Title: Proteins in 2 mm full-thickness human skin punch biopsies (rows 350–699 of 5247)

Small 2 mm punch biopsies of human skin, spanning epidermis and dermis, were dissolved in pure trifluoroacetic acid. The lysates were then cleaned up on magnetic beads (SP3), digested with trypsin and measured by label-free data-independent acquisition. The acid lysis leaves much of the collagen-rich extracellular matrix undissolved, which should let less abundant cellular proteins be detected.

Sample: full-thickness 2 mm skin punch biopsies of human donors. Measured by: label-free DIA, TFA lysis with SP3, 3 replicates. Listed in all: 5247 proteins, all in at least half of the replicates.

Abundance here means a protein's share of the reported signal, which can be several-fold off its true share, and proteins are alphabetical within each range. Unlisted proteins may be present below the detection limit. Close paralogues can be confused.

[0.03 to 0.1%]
• APOH Beta-2-glycoprotein 1
• ARHGDIA Rho GDP-dissociation inhibitor 1
• ATP2A2 Sarcoplasmic/endoplasmic reticulum calcium ATPase 2
• CD9 CD9 antigen
• CNN2 Calponin-2
• COL6A5 Collagen alpha-5(VI) chain
• CRIP1 Cysteine-rich protein 1
• FABP5 Fatty acid-binding protein 5
• GNAS Guanine nucleotide-binding protein G(s) subunit alpha isoforms short
• GNB4 Guanine nucleotide-binding protein subunit beta-4
• KRT6B Keratin, type II cytoskeletal 6B
• LCP1 Plastin-2
• PCBP1 Poly(rC)-binding protein 1
• PRDX5 Peroxiredoxin-5, mitochondrial
• RPL23 Large ribosomal subunit protein uL14
• TALDO1 Transaldolase
• UQCRC1 Cytochrome b-c1 complex subunit 1, mitochondrial
• YWHAH 14-3-3 protein eta

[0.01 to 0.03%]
• A1BG Alpha-1B-glycoprotein
• ACTN1 Alpha-actinin-1
• ACTR2 Actin-related protein 2
• ACTR3 Actin-related protein 3
• ADH1B All-trans-retinol dehydrogenase [NAD(+)] ADH1B
• ADH5 Alcohol dehydrogenase class-3
• AFDN Afadin
• AGK Acylglycerol kinase, mitochondrial
• AGPAT2 1-acyl-sn-glycerol-3-phosphate acyltransferase beta
• AHCY Adenosylhomocysteinase
• AIF1 Allograft inflammatory factor 1
• AK2 Adenylate kinase 2, mitochondrial
• AKR7A2 Aflatoxin B1 aldehyde reductase member 2
• ALDH2 Aldehyde dehydrogenase, mitochondrial
• ALDH3A2 Aldehyde dehydrogenase family 3 member A2
• ALDH4A1 Delta-1-pyrroline-5-carboxylate dehydrogenase, mitochondrial
• ANP32A Acidic leucine-rich nuclear phosphoprotein 32 family member A
• ANP32B Acidic leucine-rich nuclear phosphoprotein 32 family member B
• ANXA6 Annexin A6
• AOC3 Amine oxidase [copper-containing] 3
• AP2A1 AP-2 complex subunit alpha-1
• APOD Apolipoprotein D
• APRT Adenine phosphoribosyltransferase
• ARF5 ADP-ribosylation factor 5
• ARFGEF1 Brefeldin A-inhibited guanine nucleotide-exchange protein 1
• ARHGDIB Rho GDP-dissociation inhibitor 2
• ARPC2 Actin-related protein 2/3 complex subunit 2
• ARPC3 Actin-related protein 2/3 complex subunit 3
• ARPC5 Actin-related protein 2/3 complex subunit 5
• ASPN Asporin
• ASPRV1 Retroviral-like aspartic protease 1
• ASS1 Argininosuccinate synthase
• ATL3 Atlastin-3
• ATP1A1 Sodium/potassium-transporting ATPase subunit alpha-1
• ATP2B4 Plasma membrane calcium-transporting ATPase 4
• ATP5F1D ATP synthase F(1) complex subunit delta, mitochondrial
• ATP5PO ATP synthase peripheral stalk subunit OSCP, mitochondrial
• AZGP1 Zinc-alpha-2-glycoprotein
• B2M Beta-2-microglobulin
• BANF1 Barrier-to-autointegration factor
• BLMH Bleomycin hydrolase
• BLVRA Biliverdin reductase A
• BST1 ADP-ribosyl cyclase/cyclic ADP-ribose hydrolase 2
• C1QBP Complement component 1 Q subcomponent-binding protein, mitochondrial
• CA1 Carbonic anhydrase 1
• CALR Calreticulin
• CANX Calnexin
• CAP1 Adenylyl cyclase-associated protein 1
• CAPN1 Calpain-1 catalytic subunit
• CAPZA1 F-actin-capping protein subunit alpha-1
• CAPZB F-actin-capping protein subunit beta
• CAT Catalase
• CCDC71 Coiled-coil domain-containing protein 71
• CCDC90B Coiled-coil domain-containing protein 90B, mitochondrial
• CCT2 T-complex protein 1 subunit beta
• CCT3 T-complex protein 1 subunit gamma
• CD151 CD151 antigen
• CDC42 Cell division control protein 42 homolog
• CDH1 Cadherin-1
• CFD Complement factor D
• CFH Complement factor H
• CFHR5 Complement factor H-related protein 5
• CHMP2A Charged multivesicular body protein 2a
• CKMT1A Creatine kinase U-type, mitochondrial
• CLIP1 CAP-Gly domain-containing linker protein 1
• CLTC Clathrin heavy chain 1
• CLU Clusterin
• CMPK1 UMP-CMP kinase
• CMTR1 Cap-specific mRNA (nucleoside-2'-O-)-methyltransferase 1
• COCH Cochlin
• COL14A1 Collagen alpha-1(XIV) chain
• COL17A1 Collagen alpha-1(XVII) chain
• COMT Catechol O-methyltransferase
• COPB2 Coatomer subunit beta'
• COPS3 COP9 signalosome complex subunit 3
• CORO1C Coronin-1C
• COX4I1 Cytochrome c oxidase subunit 4 isoform 1, mitochondrial
• COX5B Cytochrome c oxidase subunit 5B, mitochondrial
• COX6C Cytochrome c oxidase subunit 6C
• CP Ceruloplasmin
• CRIP2 Cysteine-rich protein 2
• CRYAB Alpha-crystallin B chain
• CS Citrate synthase, mitochondrial
• CTNNA1 Catenin alpha-1
• CTSB Cathepsin B
• CTTN Src substrate cortactin
• CXADR Coxsackievirus and adenovirus receptor
• CYB5R3 NADH-cytochrome b5 reductase 3
• DDX17 Probable ATP-dependent RNA helicase DDX17
• DDX39B Spliceosome RNA helicase DDX39B
• DDX3X ATP-dependent RNA helicase DDX3X
• DEK Protein DEK
• DHX9 ATP-dependent RNA helicase A
• DMKN Dermokine
• DNAJC9 DnaJ homolog subfamily C member 9
• DNPH1 5-hydroxymethyl-dUMP N-hydrolase
• DPYSL3 Dihydropyrimidinase-related protein 3
• DST Dystonin
• DYNC1H1 Cytoplasmic dynein 1 heavy chain 1
• DYNC1I2 Cytoplasmic dynein 1 intermediate chain 2
• ECHS1 Enoyl-CoA hydratase, mitochondrial
• EEA1 Early endosome antigen 1
• EEF1D Elongation factor 1-delta
• EFEMP2 EGF-containing fibulin-like extracellular matrix protein 2
• EIF2S1 Eukaryotic translation initiation factor 2 subunit 1
• EIF3G Eukaryotic translation initiation factor 3 subunit G
• EIF4A1 Eukaryotic initiation factor 4A-I
• EIF4A3 Eukaryotic initiation factor 4A-III
• EIF4G1 Eukaryotic translation initiation factor 4 gamma 1
• EIF4H Eukaryotic translation initiation factor 4H
• EIF5 Eukaryotic translation initiation factor 5
• ENOPH1 Enolase-phosphatase E1
• EPHB3 Ephrin type-B receptor 3
• ESD S-formylglutathione hydrolase
• EVPL Envoplakin
• EWSR1 RNA-binding protein EWS
• EXOC8 Exocyst complex component 8
• FAM83H Protein FAM83H
• FBLN1 Fibulin-1
• FGL2 Fibroleukin
• FHL1 Four and a half LIM domains protein 1
• FSCN1 Fascin
• FTH1 Ferritin heavy chain
• FTL Ferritin light chain
• FUBP1 Far upstream element-binding protein 1
• FUS RNA-binding protein FUS
• G6PD Glucose-6-phosphate 1-dehydrogenase
• GAN Gigaxonin
• GAS7 Growth arrest-specific protein 7
• GATM Glycine amidinotransferase, mitochondrial
• GCDH Glutaryl-CoA dehydrogenase, mitochondrial
• GCN1 Stalled ribosome sensor GCN1
• GDI2 Rab GDP dissociation inhibitor beta
• GLO1 Lactoylglutathione lyase
• GLUD1 Glutamate dehydrogenase 1, mitochondrial
• GNAI2 Guanine nucleotide-binding protein G(i) subunit alpha-2
• GNB2 Guanine nucleotide-binding protein G(I)/G(S)/G(T) subunit beta-2
• GNG12 Guanine nucleotide-binding protein G(I)/G(S)/G(O) subunit gamma-12
• GOT2 Aspartate aminotransferase, mitochondrial
• H1-5 Histone H1.5
• H3-7 Histone H3-7
• H6PD GDH/6PGL endoplasmic bifunctional protein
• HADHB Trifunctional enzyme subunit beta, mitochondrial
• HDGF Hepatoma-derived growth factor
• HINT1 Adenosine 5'-monophosphoramidase HINT1
• HK1 Hexokinase-1
• HLA-A HLA class I histocompatibility antigen, A alpha chain
• HLA-B HLA class I histocompatibility antigen, B alpha chain
• HNRNPF Heterogeneous nuclear ribonucleoprotein F
• HNRNPH1 Heterogeneous nuclear ribonucleoprotein H
• HNRNPM Heterogeneous nuclear ribonucleoprotein M
• HNRNPR Heterogeneous nuclear ribonucleoprotein R
• HRG Histidine-rich glycoprotein
• HSPA4 Heat shock 70 kDa protein 4
• IGHM Immunoglobulin heavy constant mu
• IGKV2-30 Immunoglobulin kappa variable 2-30
• IGKV3-20 Immunoglobulin kappa variable 3-20
• IGKV3D-11/IGKV3-11 Immunoglobulin kappa variable 3D-11
• IL33 Interleukin-33
• IMPA1 Inositol monophosphatase 1
• IQGAP1 Ras GTPase-activating-like protein IQGAP1
• ITGB1 Integrin beta-1
• ITIH1 Inter-alpha-trypsin inhibitor heavy chain H1
• ITIH2 Inter-alpha-trypsin inhibitor heavy chain H2
• IVL Involucrin
• KARS1 Lysine--tRNA ligase
• KHDRBS1 KH domain-containing, RNA-binding, signal transduction-associated protein 1
• KNG1 Kininogen-1
• KRT17 Keratin, type I cytoskeletal 17
• KRT19 Keratin, type I cytoskeletal 19
• KRT6A Keratin, type II cytoskeletal 6A
• KRT75 Keratin, type II cytoskeletal 75
• KRT78 Keratin, type II cytoskeletal 78
• KRT80 Keratin, type II cytoskeletal 80
• KTN1 Kinectin
• LACTB Serine beta-lactamase-like protein LACTB, mitochondrial
• LAP3 Cytosol aminopeptidase
• LASP1 LIM and SH3 domain protein 1
• LDHB L-lactate dehydrogenase B chain
• LMNB1 Lamin-B1
• LMNB2 Lamin-B2
• LRP1 Prolow-density lipoprotein receptor-related protein 1
• MACROH2A1 Core histone macro-H2A.1
• MAP4 Microtubule-associated protein 4
• MAPK14 Mitogen-activated protein kinase 14
• MICOS13 MICOS complex subunit MIC13
• MRC1 Macrophage mannose receptor 1
• MT-CO2 Cytochrome c oxidase subunit 2
• MTPN Myotrophin
• MVD Diphosphomevalonate decarboxylase
• MYL12B/MYL12A Myosin regulatory light chain 12B
• MYLK Myosin light chain kinase, smooth muscle
• NACA Nascent polypeptide-associated complex subunit alpha, muscle-specific form
• NARS1 Asparagine--tRNA ligase, cytoplasmic
• NDRG1 Protein NDRG1
• NDRG2 Protein NDRG2
• NEDD8 Ubiquitin-like protein NEDD8
• NNMT Nicotinamide N-methyltransferase
• NUMA1 Nuclear mitotic apparatus protein 1
• NUTF2 Nuclear transport factor 2
• OLFML3 Olfactomedin-like protein 3
• OXSR1 Serine/threonine-protein kinase OSR1
• PA2G4 Proliferation-associated protein 2G4
• PAICS Bifunctional phosphoribosylaminoimidazole carboxylase/phosphoribosylaminoimidazole succinocarboxamide synthetase
• PCBP2 Poly(rC)-binding protein 2
• PDGFRB Platelet-derived growth factor receptor beta
• PDHB Pyruvate dehydrogenase E1 component subunit beta, mitochondrial
• PDLIM4 PDZ and LIM domain protein 4
• PGRMC2 Membrane-associated progesterone receptor component 2
• PHB2 Prohibitin-2
• PHGDH D-3-phosphoglycerate dehydrogenase
• PITPNB Phosphatidylinositol transfer protein beta isoform
• PLA2G4F Cytosolic phospholipase A2 zeta
• PLEKHO2 Pleckstrin homology domain-containing family O member 2
• PLIN3 Perilipin-3
• PLS3 Plastin-3
• POLDIP3 Polymerase delta-interacting protein 3
• PPP1CA Serine/threonine-protein phosphatase PP1-alpha catalytic subunit
• PPP1R13L RelA-associated inhibitor
• PPP2R1A Serine/threonine-protein phosphatase 2A 65 kDa regulatory subunit A alpha isoform
• PRDX3 Thioredoxin-dependent peroxide reductase, mitochondrial
• PREP Prolyl endopeptidase
• PRKCSH Glucosidase 2 subunit beta
• PRPF3 U4/U6 small nuclear ribonucleoprotein Prp3
• PSMA7 Proteasome subunit alpha type-7
• PSMC1 26S proteasome regulatory subunit 4
• PSMC4 26S proteasome regulatory subunit 6B
• PSMD2 26S proteasome non-ATPase regulatory subunit 2
• PSMD3 26S proteasome non-ATPase regulatory subunit 3
• PSMD5 26S proteasome non-ATPase regulatory subunit 5
• PTBP1 Polypyrimidine tract-binding protein 1
• PTPN11 Tyrosine-protein phosphatase non-receptor type 11
• PYGB Glycogen phosphorylase, brain form
• PYGL Glycogen phosphorylase, liver form
• RAB10 Ras-related protein Rab-10
• RAB11B Ras-related protein Rab-11B
• RAB1A Ras-related protein Rab-1A
• RAB1B Ras-related protein Rab-1B
• RAB5C Ras-related protein Rab-5C
• RAB7A Ras-related protein Rab-7a
• RAC1 Ras-related C3 botulinum toxin substrate 1
• RACK1 Small ribosomal subunit protein RACK1
• RAD23B UV excision repair protein RAD23 homolog B
• RAP1A Ras-related protein Rap-1A
• RBBP4 Histone-binding protein RBBP4
• RBM3 RNA-binding protein 3
• RBMX RNA-binding motif protein, X chromosome
• RBMXL1 RNA binding motif protein, X-linked-like-1
• RPL10 Large ribosomal subunit protein uL16
• RPL13A Large ribosomal subunit protein uL13
• RPL17 Large ribosomal subunit protein uL22
• RPL18A Large ribosomal subunit protein eL20
• RPL19 Large ribosomal subunit protein eL19
• RPL23A Large ribosomal subunit protein uL23
• RPL24 Large ribosomal subunit protein eL24
• RPL27A Large ribosomal subunit protein uL15
• RPL28 Large ribosomal subunit protein eL28
• RPL30 Large ribosomal subunit protein eL30
• RPL35A Large ribosomal subunit protein eL33
• RPLP0 Large ribosomal subunit protein uL10
• RPS12 Small ribosomal subunit protein eS12
• RPS15 Small ribosomal subunit protein uS19
• RPS15A Small ribosomal subunit protein uS8
• RPS17 Small ribosomal subunit protein eS17
• RPS24 Small ribosomal subunit protein eS24
• RPS26 Small ribosomal subunit protein eS26
• RPS27L Ribosomal protein eS27-like
• RPS5 Small ribosomal subunit protein uS7
• RPS6 Small ribosomal subunit protein eS6
• S100A2 Protein S100-A2
• SAMD1 Sterile alpha motif domain-containing protein 1
• SDC1 Syndecan-1
• SEC23IP SEC23-interacting protein
• SEPTIN7 Septin-7
• SERBP1 SERPINE1 mRNA-binding protein 1
• SERPINC1 Antithrombin-III
• SERPINF1 Pigment epithelium-derived factor
• SERPINF2 Alpha-2-antiplasmin
• SERPING1 Plasma protease C1 inhibitor
• SERPINH1 Serpin H1
• SET Protein SET
• SF1 Splicing factor 1
• SFPQ Splicing factor, proline- and glutamine-rich
• SH3BGRL Adapter SH3BGRL
• SLC4A1 Band 3 anion transport protein
• SMTN Smoothelin
• SNRNP27 U4/U6.U5 small nuclear ribonucleoprotein 27 kDa protein
• SPCS3 Signal peptidase complex subunit 3
• SPTBN2 Spectrin beta chain, non-erythrocytic 2
• SRA1 Steroid receptor RNA activator 1
• SRSF1 Serine/arginine-rich splicing factor 1
• SRSF2 Serine/arginine-rich splicing factor 2
• SRSF3 Serine/arginine-rich splicing factor 3
• SRSF9 Serine/arginine-rich splicing factor 9
• ST13 Hsc70-interacting protein
• STARD10 START domain-containing protein 10
• STXBP3 Syntaxin-binding protein 3
• SULT2B1 Sulfotransferase 2B1
• SUMO2 Small ubiquitin-related modifier 2
• SYNCRIP Heterogeneous nuclear ribonucleoprotein Q
• SYNE2 Nesprin-2
• SYNGR2 Synaptogyrin-2
• SYNM Synemin
• SYNPO2 Synaptopodin-2
• TACSTD2 Tumor-associated calcium signal transducer 2
• TARS1 Threonine--tRNA ligase 1, cytoplasmic
• TECR Very-long-chain enoyl-CoA reductase
• TGOLN2 Trans-Golgi network integral membrane protein 2
• TKT Transketolase
• TMEM43 Transmembrane protein 43
• TPPP3 Tubulin polymerization-promoting protein family member 3
• TPT1 Translationally-controlled tumor protein
• TUBB2A Tubulin beta-2A chain
• TUBB6 Tubulin beta-6 chain
• TUFM Elongation factor Tu, mitochondrial
• TUFT1 Tuftelin
• TXNDC12 Thioredoxin domain-containing protein 12
• UBA1 Ubiquitin-like modifier-activating enzyme 1
• UBE2F NEDD8-conjugating enzyme UBE2F
• UBE2N Ubiquitin-conjugating enzyme E2 N
• UBR4 E3 ubiquitin-protein ligase UBR4
• UFL1 E3 UFM1-protein ligase 1
• UQCRC2 Cytochrome b-c1 complex subunit 2, mitochondrial
• VASP Vasodilator-stimulated phosphoprotein
• VCP Transitional endoplasmic reticulum ATPase
• VDAC1 Non-selective voltage-gated ion channel VDAC1
• VDAC2 Non-selective voltage-gated ion channel VDAC2
• VTA1 Vacuolar protein sorting-associated protein VTA1 homolog
• VTN Vitronectin
• WDR1 WD repeat-containing protein 1
• XRCC5 X-ray repair cross-complementing protein 5
• ZNF185 Zinc finger protein 185